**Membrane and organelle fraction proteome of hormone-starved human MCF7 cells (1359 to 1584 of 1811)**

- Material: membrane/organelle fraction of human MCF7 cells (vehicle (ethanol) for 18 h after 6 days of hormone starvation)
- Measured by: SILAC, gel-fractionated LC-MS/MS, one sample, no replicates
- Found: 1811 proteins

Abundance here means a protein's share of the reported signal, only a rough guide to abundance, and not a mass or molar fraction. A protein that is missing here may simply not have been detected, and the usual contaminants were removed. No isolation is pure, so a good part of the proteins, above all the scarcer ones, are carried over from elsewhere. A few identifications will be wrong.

rank,symbol,protein name,share (ppm),usual location
1359,CIB1,Calcium and integrin-binding protein 1,20,membrane and cell membrane
1360,ERLIN1,Erlin-1,20,endoplasmic reticulum
1361,COG4,Conserved oligomeric Golgi complex subunit 4,20,cytoplasm and cytosol
1362,RPL13A/RPL13AP3,Large ribosomal subunit protein uL13,20,cytoplasm
1363,PLOD1,"Procollagen-lysine,2-oxoglutarate 5-dioxygenase 1",20,rough endoplasmic reticulum membrane
1364,PLBD2,Putative phospholipase B-like 2,20,lysosome
1365,CHCHD4,Mitochondrial intermembrane space import and assembly protein 40,20,mitochondrion
1366,GCA,Grancalcin,20,cytoplasm and cytoplasmic granule membrane
1367,TMOD3,Tropomodulin-3,20,cytoplasm and cytoskeleton
1368,RPS21,Small ribosomal subunit protein eS21,19,cytoplasm and cytosol
1369,CLTA,Clathrin light chain A,19,cytoplasmic vesicle membrane and membrane
1370,ERGIC3,Endoplasmic reticulum-Golgi intermediate compartment protein 3,19,endoplasmic reticulum and Golgi
1371,ELMOD2,ELMO domain-containing protein 2,19,
1372,PAM16,Mitochondrial import inner membrane translocase subunit TIM16,19,mitochondrion
1373,SIGIRR,Single Ig IL-1-related receptor,19,membrane
1374,HUWE1,E3 ubiquitin-protein ligase HUWE1,19,cytoplasm and nucleus
1375,MLYCD,"Malonyl-CoA decarboxylase, mitochondrial",19,cytoplasm and mitochondrion
1376,ATP6V1A,V-type proton ATPase catalytic subunit A,19,cytoplasm and cytosol
1377,MPST,3-mercaptopyruvate sulfurtransferase,19,cytoplasm and mitochondrion
1378,ARCN1,Coatomer subunit delta,19,cytoplasm and Golgi
1379,FAHD1,"Oxaloacetate tautomerase FAHD1, mitochondrial",19,mitochondrion and cytoplasm
1380,PRKAG1,5'-AMP-activated protein kinase subunit gamma-1,19,
1381,DNAAF5,Dynein axonemal assembly factor 5,19,cytoplasm and dynein axonemal particle
1382,FUCA1,Tissue alpha-L-fucosidase,19,lysosome
1383,RPS24,Small ribosomal subunit protein eS24,19,cytoplasm and nucleus
1384,PLCD3,"1-phosphatidylinositol 4,5-bisphosphate phosphodiesterase delta-3",18,membrane and cytoplasm
1385,YARS1,"Tyrosine--tRNA ligase, cytoplasmic",18,cytoplasm and nucleus
1386,SNRPD2,Small nuclear ribonucleoprotein Sm D2,18,cytoplasm and cytosol
1387,OXSR1,Serine/threonine-protein kinase OSR1,18,cytoplasm
1388,ZW10,Centromere/kinetochore protein zw10 homolog,18,cytoplasm and endoplasmic reticulum
1389,SDHAF2,"Succinate dehydrogenase assembly factor 2, mitochondrial",18,mitochondrion
1390,DNAJA2,DnaJ homolog subfamily A member 2,18,membrane
1391,SLC27A4,Long-chain fatty acid transport protein 4,18,endoplasmic reticulum
1392,CD58,Lymphocyte function-associated antigen 3,18,cell membrane
1393,RNASET2,Ribonuclease T2,18,secreted and lysosome
1394,MAN2B1,Lysosomal alpha-mannosidase,18,lysosome
1395,RHOG,Rho-related GTP-binding protein RhoG,18,cell membrane
1396,LRRC1,Leucine-rich repeat-containing protein 1,18,cytoplasm and membrane
1397,COMMD2,COMM domain-containing protein 2,18,cytoplasm
1398,PABPC1/PABPC1L2A/PABPC1L/…,Polyadenylate-binding protein 1,18,cytoplasm and stress granule
1399,DNM1L,Dynamin-1-like protein,18,cytoplasm and cytosol
1400,PRR14L,Protein PRR14L,18,
1401,PKP2,Plakophilin-2,18,nucleus and cell junction
1402,NSUN4,5-cytosine rRNA methyltransferase NSUN4,18,mitochondrion
1403,SPTBN2,"Spectrin beta chain, non-erythrocytic 2",18,cytoplasm and cytoskeleton
1404,ERH,Enhancer of rudimentary homolog,18,nucleus
1405,WARS2,"Tryptophan--tRNA ligase, mitochondrial",18,mitochondrion
1406,YY1/YY2,Transcriptional repressor protein YY1,17,nucleus
1407,MTARC2,Mitochondrial amidoxime reducing component 2,17,mitochondrion and peroxisome
1408,RBBP4,Histone-binding protein RBBP4,17,nucleus and chromosome
1409,NEBL,Nebulette,17,cytoplasm
1410,REEP6,Receptor expression-enhancing protein 6,17,endoplasmic reticulum and cytoplasmic vesicle
1411,DBNL,Drebrin-like protein,17,cytoplasm and cytoskeleton
1412,SCAMP2,Secretory carrier-associated membrane protein 2,17,Golgi and recycling endosome membrane
1413,DDAH2,Putative hydrolase DDAH2,17,cytoplasm and mitochondrion
1414,SKP1,S-phase kinase-associated protein 1,17,
1415,SEPTIN5,Septin-5,17,cytoplasm and cytoskeleton
1416,HPDL,4-hydroxyphenylpyruvate dioxygenase-like protein,17,mitochondrion
1417,ISCA2,"Iron-sulfur cluster assembly 2 homolog, mitochondrial",17,mitochondrion
1418,RPS29,Small ribosomal subunit protein uS14,17,cytoplasm and cytosol
1419,PSIP1,PC4 and SFRS1-interacting protein,17,nucleus
1420,APOOL,MICOS complex subunit MIC27,17,mitochondrion
1421,EXOC5,Exocyst complex component 5,17,cytoplasm and midbody
1422,SH3BGRL,Adapter SH3BGRL,17,cytoplasm and cytosol
1423,COG1,Conserved oligomeric Golgi complex subunit 1,17,Golgi
1424,BID,BH3-interacting domain death agonist,17,cytoplasm and mitochondrion
1425,GLRX3,Glutaredoxin-3,17,cytoplasm and cytosol
1426,PRPF19,Pre-mRNA-processing factor 19,17,nucleus and nucleoplasm
1427,BAG3,BAG family molecular chaperone regulator 3,17,nucleus and cytoplasm
1428,LYPLAL1,Lysophospholipase-like protein 1,17,cytoplasm and cytosol
1429,HDGF,Hepatoma-derived growth factor,17,nucleus and cytoplasm
1430,RRBP1,Ribosome-binding protein 1,17,endoplasmic reticulum
1431,TIMM10B,Mitochondrial import inner membrane translocase subunit Tim10 B,17,mitochondrion
1432,VPS45,Vacuolar protein sorting-associated protein 45,16,Golgi and endosome membrane
1433,PHLDA3,Pleckstrin homology-like domain family A member 3,16,cytoplasm and membrane
1434,CLTB,Clathrin light chain B,16,cytoplasmic vesicle membrane and membrane
1435,MPP7,MAGUK p55 subfamily member 7,16,membrane and lateral cell membrane
1436,EIF2B1,Translation initiation factor eIF2B subunit alpha,16,cytoplasm and cytosol
1437,VPS28,Vacuolar protein sorting-associated protein 28 homolog,16,cell membrane and late endosome membrane
1438,TAOK1,Serine/threonine-protein kinase TAO1,16,cytoplasm
1439,NR2F2/NR2F1,COUP transcription factor 2,16,nucleus
1440,CHMP4B,Charged multivesicular body protein 4b,16,cytoplasm and cytosol
1441,VTA1,Vacuolar protein sorting-associated protein VTA1 homolog,16,cytoplasm and endosome membrane
1442,RTN4,Reticulon-4,16,endoplasmic reticulum and cell membrane
1443,MRPL3,Large ribosomal subunit protein uL3m,16,mitochondrion
1444,PARD6B,Partitioning defective 6 homolog beta,16,cytoplasm and cell membrane
1445,COG3,Conserved oligomeric Golgi complex subunit 3,16,Golgi
1446,DNMT1,DNA (cytosine-5)-methyltransferase 1,16,nucleus
1447,DNAJC10,DnaJ homolog subfamily C member 10,16,endoplasmic reticulum
1448,CTDSP1,Carboxy-terminal domain RNA polymerase II polypeptide A small phosphatase 1,16,nucleus
1449,TBC1D10A,TBC1 domain family member 10A,15,cell projection and microvillus
1450,UBE2E2/UBE2E1/UBE2E3,Ubiquitin-conjugating enzyme E2 E2,15,
1451,BCAP29,B-cell receptor-associated protein 29,15,endoplasmic reticulum
1452,IPO9,Importin-9,15,cytoplasm and nucleus
1453,CAPG,Macrophage-capping protein,15,nucleus and cytoplasm
1454,PNP,Purine nucleoside phosphorylase,15,cytoplasm
1455,PCCB,"Propionyl-CoA carboxylase beta chain, mitochondrial",15,mitochondrion
1456,ILF3/STRBP,Interleukin enhancer-binding factor 3,15,nucleus and nucleolus
1457,SNX6,Sorting nexin-6,15,early endosome and early endosome membrane
1458,SRP54,Signal recognition particle subunit SRP54,15,nucleus and cytoplasm
1459,ISCA1,"Iron-sulfur cluster assembly 1 homolog, mitochondrial",15,mitochondrion
1460,SMDT1,"Essential MCU regulator, mitochondrial",15,mitochondrion
1461,POLR2H,"DNA-directed RNA polymerases I, II, and III subunit RPABC3",15,nucleus and nucleolus
1462,DHRS1,Dehydrogenase/reductase SDR family member 1,15,endoplasmic reticulum
1463,PRKCI,Protein kinase C iota type,14,cytoplasm and membrane
1464,DYNC1LI1,Cytoplasmic dynein 1 light intermediate chain 1,14,cytoplasm and chromosome
1465,DLG3,Disks large homolog 3,14,
1466,PGD,"6-phosphogluconate dehydrogenase, decarboxylating",14,cytoplasm
1467,XRCC1,DNA repair protein XRCC1,14,nucleus and chromosome
1468,STX17,Syntaxin-17,14,endoplasmic reticulum and smooth endoplasmic reticulum membrane
1469,YES1/FYN/SRC,Tyrosine-protein kinase Yes,14,cell membrane and cytoplasm
1470,P4HA1,Prolyl 4-hydroxylase subunit alpha-1,14,endoplasmic reticulum
1471,PDS5B,Sister chromatid cohesion protein PDS5 homolog B,14,nucleus
1472,RAD50,DNA repair protein RAD50,14,nucleus and chromosome
1473,MATR3,Matrin-3,14,nucleus
1474,TSTD1,Thiosulfate:glutathione sulfurtransferase,13,cytoplasm and perinuclear region
1475,PDHX,"Pyruvate dehydrogenase protein X component, mitochondrial",13,mitochondrion
1476,DUT,"Deoxyuridine 5'-triphosphate nucleotidohydrolase, mitochondrial",13,nucleus and mitochondrion
1477,GOSR1,Golgi SNAP receptor complex member 1,13,Golgi
1478,NUDC,Nuclear migration protein nudC,13,cytoplasm and cytoskeleton
1479,CYRIB,CYFIP-related Rac1 interactor B,13,membrane and mitochondrion
1480,SET/SETSIP,Protein SET,13,cytoplasm and cytosol
1481,C12orf57,Protein C10,13,cytoplasm
1482,PPP3CA,Protein phosphatase 3 catalytic subunit alpha,13,cytoplasm and cell membrane
1483,NME6,Nucleoside diphosphate kinase 6,13,
1484,TCEA1,Transcription elongation factor A protein 1,13,nucleus
1485,ATP6V1F,V-type proton ATPase subunit F,13,cytoplasmic vesicle and secretory vesicle
1486,CDK5,Cyclin-dependent kinase 5,13,cytoplasm and nucleus
1487,EML4,Echinoderm microtubule-associated protein-like 4,13,cytoplasm and cytoskeleton
1488,DCTN3,Dynactin subunit 3,13,cytoplasm and cytoskeleton
1489,ATP6V1G1/ATP6V1G2,V-type proton ATPase subunit G 1,13,apical cell membrane
1490,ZKSCAN1,Zinc finger protein with KRAB and SCAN domains 1,12,nucleus
1491,MAZ,Myc-associated zinc finger protein,12,nucleus
1492,SNRPN/SNRPB,Small nuclear ribonucleoprotein-associated protein N,12,nucleus
1493,RACGAP1,Rac GTPase-activating protein 1,12,nucleus and cytoplasm
1494,AKR1C1/AKR1C2/AKR1C3/…,Aldo-keto reductase family 1 member C1,12,cytoplasm and cytosol
1495,LRPAP1,Alpha-2-macroglobulin receptor-associated protein,12,rough endoplasmic reticulum lumen and endoplasmic reticulum
1496,ANXA11,Annexin A11,12,cytoplasm and melanosome
1497,ATP6V0A1,V-type proton ATPase 116 kDa subunit a 1,12,cytoplasmic vesicle and clathrin-coated vesicle membrane
1498,TRIP13,Pachytene checkpoint protein 2 homolog,12,
1499,EPB41L1,Band 4.1-like protein 1,12,cytoplasm and cytoskeleton
1500,API5,Apoptosis inhibitor 5,12,nucleus and cytoplasm
1501,ST14,Suppressor of tumorigenicity 14 protein,12,membrane
1502,COG5,Conserved oligomeric Golgi complex subunit 5,12,cytoplasm and cytosol
1503,KPNA2,Importin subunit alpha-1,12,cytoplasm and nucleus
1504,MAP2K1,Dual specificity mitogen-activated protein kinase kinase 1,12,cytoplasm and cytoskeleton
1505,LAMTOR5,Ragulator complex protein LAMTOR5,12,lysosome and cytoplasm
1506,STX8,Syntaxin-8,12,membrane
1507,PIN4,Peptidyl-prolyl cis-trans isomerase NIMA-interacting 4,12,nucleus and nucleolus
1508,CETN2/CETN1,Centrin-2,12,cytoplasm and cytoskeleton
1509,CHMP2B,Charged multivesicular body protein 2b,12,cytoplasm and cytosol
1510,SNRPD3,Small nuclear ribonucleoprotein Sm D3,12,cytoplasm and cytosol
1511,CTCF/CTCFL,Transcriptional repressor CTCF,12,nucleus and nucleoplasm
1512,PSMC1,26S proteasome regulatory subunit 4,12,cytoplasm and nucleus
1513,HSPH1,Heat shock protein 105 kDa,12,cytoplasm
1514,CBX3,Chromobox protein homolog 3,12,nucleus
1515,INPPL1,"Phosphatidylinositol 3,4,5-trisphosphate 5-phosphatase 2",12,cytoplasm and cytosol
1516,NANS,N-acetylneuraminate-9-phosphate synthase,12,
1517,TMEM238,Transmembrane protein 238,11,membrane
1518,COA1,Cytochrome c oxidase assembly factor 1 homolog,11,mitochondrion
1519,ABCC1,Multidrug resistance-associated protein 1,11,cell membrane and basolateral cell membrane
1520,CYB561,Transmembrane ascorbate-dependent reductase CYB561,11,cytoplasmic vesicle and secretory vesicle
1521,UBE2G2,Ubiquitin-conjugating enzyme E2 G2,11,endoplasmic reticulum and lipid droplet
1522,TRAPPC5,Trafficking protein particle complex subunit 5,11,Golgi and endoplasmic reticulum
1523,PDXDC1,Pyridoxal-dependent decarboxylase domain-containing protein 1,11,
1524,ARL2,ADP-ribosylation factor-like protein 2,11,mitochondrion and cytoplasm
1525,EIF3K,Eukaryotic translation initiation factor 3 subunit K,11,nucleus and cytoplasm
1526,ZNF22,Zinc finger protein 22,11,nucleus
1527,TOR1B,Torsin-1B,11,endoplasmic reticulum and nucleus
1528,ACP1,Low molecular weight phosphotyrosine protein phosphatase,11,cytoplasm
1529,LNPEP,Leucyl-cystinyl aminopeptidase,11,cell membrane and secreted
1530,TRAPPC1,Trafficking protein particle complex subunit 1,11,Golgi and endoplasmic reticulum
1531,PSMF1,Proteasome inhibitor PI31 subunit,11,cytoplasm and endoplasmic reticulum
1532,CDK2,Cyclin-dependent kinase 2,11,cytoplasm and cytoskeleton
1533,PSMD5,26S proteasome non-ATPase regulatory subunit 5,11,
1534,ECPAS,Proteasome adapter and scaffold protein ECM29,11,endoplasmic reticulum and endosome
1535,LNPK,Endoplasmic reticulum junction formation protein lunapark,11,endoplasmic reticulum
1536,LSR,Lipolysis-stimulated lipoprotein receptor,11,cell membrane and cell junction
1537,PEX14,Peroxisomal membrane protein PEX14,11,peroxisome
1538,PSMD7,26S proteasome non-ATPase regulatory subunit 7,11,
1539,ALG13,UDP-N-acetylglucosamine transferase subunit ALG13,11,endoplasmic reticulum
1540,VPS29,Vacuolar protein sorting-associated protein 29,11,cytoplasm and membrane
1541,SNRPE,Small nuclear ribonucleoprotein E,10,cytoplasm and cytosol
1542,ACTR1B/ACTR1A,Beta-centractin,10,cytoplasm and cytoskeleton
1543,NCEH1,Neutral cholesterol ester hydrolase 1,10,cell membrane and microsome
1544,ARFGAP1,ADP-ribosylation factor GTPase-activating protein 1,10,cytoplasm and Golgi
1545,NDUFAF3,NADH dehydrogenase [ubiquinone] 1 alpha subcomplex assembly factor 3,10,nucleus and mitochondrion
1546,DYNC1LI2,Cytoplasmic dynein 1 light intermediate chain 2,10,cytoplasm and cytoskeleton
1547,RTF2,Replication termination factor 2,10,chromosome
1548,INPP4B,Inositol polyphosphate 4-phosphatase type II,10,
1549,EVL,Ena/VASP-like protein,10,cytoplasm and cytoskeleton
1550,PSMA2,Proteasome subunit alpha type-2,10,cytoplasm and nucleus
1551,DNAJC30,"DnaJ homolog subfamily C member 30, mitochondrial",10,mitochondrion
1552,NACA,Nascent polypeptide-associated complex subunit alpha,10,cytoplasm and nucleus
1553,SDR39U1,Epimerase family protein SDR39U1,10,
1554,HIKESHI,Protein Hikeshi,9.9,cytoplasm and cytosol
1555,SDF2,Stromal cell-derived factor 2,9.9,secreted
1556,SNAP29,Synaptosomal-associated protein 29,9.9,cytoplasm and Golgi
1557,PIEZO1,Piezo-type mechanosensitive ion channel component 1,9.8,endoplasmic reticulum and cell membrane
1558,GGCT,Gamma-glutamylcyclotransferase,9.8,
1559,EIF3L,Eukaryotic translation initiation factor 3 subunit L,9.8,cytoplasm
1560,TDRKH,Tudor and KH domain-containing protein,9.7,cytoplasm and mitochondrion
1561,RDH14,Retinol dehydrogenase 14,9.7,
1562,MON2,Protein MON2 homolog,9.7,early endosome membrane
1563,MTHFD1L,"Monofunctional C1-tetrahydrofolate synthase, mitochondrial",9.7,mitochondrion
1564,SELENBP1,Methanethiol oxidase,9.7,nucleus and cytoplasm
1565,STX7,Syntaxin-7,9.6,early endosome membrane
1566,TRAPPC4,Trafficking protein particle complex subunit 4,9.5,postsynaptic cell membrane and Golgi
1567,RFC3,Replication factor C subunit 3,9.4,nucleus
1568,TNPO3,Transportin-3,9.3,nucleus and cytoplasm
1569,BLVRA,Biliverdin reductase A,9.3,cytoplasm and cytosol
1570,RTN2,Reticulon-2,9.3,endoplasmic reticulum and sarcoplasmic reticulum membrane
1571,MAD2L1,Mitotic spindle assembly checkpoint protein MAD2A,9.3,nucleus and chromosome
1572,TRPM4,Transient receptor potential cation channel subfamily M member 4,9.2,cell membrane and endoplasmic reticulum
1573,IPO7,Importin-7,9.2,cytoplasm and nucleus
1574,COX16,"Cytochrome c oxidase assembly protein COX16 homolog, mitochondrial",9.1,mitochondrion
1575,LRATD2,Protein LRATD2,9.1,
1576,SEC23A,Protein transport protein Sec23A,9.1,cytoplasmic vesicle and copii-coated vesicle membrane
1577,SRSF3/SRSF7,Serine/arginine-rich splicing factor 3,9,nucleus and cytoplasm
1578,MCM3,DNA replication licensing factor MCM3,9,nucleus and chromosome
1579,PICK1,PRKCA-binding protein,8.9,cytoplasm and perinuclear region
1580,RAD23B,UV excision repair protein RAD23 homolog B,8.9,nucleus and cytoplasm
1581,HIP1R,Huntingtin-interacting protein 1-related protein,8.8,cytoplasm and perinuclear region
1582,GUK1,Guanylate kinase,8.8,photoreceptor inner segment and cytoplasm
1583,PRKAA1,5'-AMP-activated protein kinase catalytic subunit alpha-1,8.7,cytoplasm and nucleus
1584,HNRNPA1L3/HNRNPA1L2/HNRNPA1,Heterogeneous nuclear ribonucleoprotein A1-like 3,8.6,